STIM1, SAM domain-containing protein, Gallus gallus [A0A1D5NWP2]

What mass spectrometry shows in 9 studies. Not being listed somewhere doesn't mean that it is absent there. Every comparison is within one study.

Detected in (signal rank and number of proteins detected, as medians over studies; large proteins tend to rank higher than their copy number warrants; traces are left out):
- bursa of Fabricius (Gallus gallus with Reticuloendotheliosis virus); rank 1800 of 5600 (1 study)
- embryonic fibroblasts; rank 1200 of 2300 (1 study)
- midbrain; rank 2000 of 5800 (1 study)
- chondrogenic micromass culture; rank 2600 of 5900 (1 study)
- liver; rank 2500 of 5300 (1 study)
- DT40 cells; rank 3000 of 6100 (1 study)
- brain; rank 4100 of 6300 (1 study)

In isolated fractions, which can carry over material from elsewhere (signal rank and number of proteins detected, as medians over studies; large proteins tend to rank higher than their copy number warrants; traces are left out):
- pectoralis major muscle, sarcoplasmic reticulum; rank 500 of 1700 (1 study)

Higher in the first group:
- chondrogenic micromass cultures from chicken embryonic limb bud chondroprogenitor cells | day 15 vs day 1 of chondrogenic culture | 1.9x (n=3)

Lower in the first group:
- chondrogenic micromass cultures from chicken embryonic limb bud chondroprogenitor cells | day 6 vs day 1 of chondrogenic culture | 1.5x (n=3)

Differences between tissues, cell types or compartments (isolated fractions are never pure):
- Gallus gallus embryo cells | migrasomes (collagen) vs cell body | 2.4x higher (n=3)
- Gallus gallus embryo cells | migrasomes (trypsin) vs cell body | 2x higher (n=2)